## Sus scrofa RBM8A (RNA-binding protein 8A)

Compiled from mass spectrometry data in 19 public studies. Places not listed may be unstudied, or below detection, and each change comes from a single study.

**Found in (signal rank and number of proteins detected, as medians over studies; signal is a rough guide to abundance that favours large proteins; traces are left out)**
- pancreatic ductal organoids | rank 730 of 8300 (1 study)
- peripheral blood mononuclear cells | rank 660 of 2800 (1 study)
- longissimus dorsi muscle | rank 1200 of 5100 (1 study)
- lung | rank 1100 of 4200 (2 studies, 860 to 1300)
- airway leukocytes | rank 900 of 2400 (1 study)
- proximal colon | rank 1100 of 3500 (1 study)
- endometrium | rank 1400 of 5100 (1 study)
- lung lower lobe | rank 1100 of 3200 (1 study)
- lung | rank 1100 of 2800 (2 studies, 530 to 1700)
- liver | rank 1600 of 5600 (1 study)
- lung upper lobe | rank 1200 of 2900 (1 study)
- glomerulus | rank 850 of 1400 (1 study)
- distal colon | rank 1400 of 3200 (1 study)
- left atrium | rank 1800 of 5200 (1 study)
- right atrium | rank 2000 of 5200 (1 study)
- right ventricle | rank 2100 of 5000 (1 study)
- kidney | rank 1700 of 3300 (1 study)
- left ventricle | rank 2200 of 5000 (1 study)
- pancreas | rank 2800 of 6500 (2 studies, 1500 to 4000)
- granulosa cells | rank 2200 of 3700 (2 studies, 2100 to 2200)
- anterior pituitary cells | rank 3500 of 6400 (1 study)

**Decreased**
- 6 months vs 0 months old, large-body Lijiang pigs — longissimus dorsi muscle of large-body Lijiang pigs — 3x (n=3)
- 6 months vs 0 months old, small-body Lijiang pigs — longissimus dorsi muscle of small-body Lijiang pigs — 1.6x (n=3)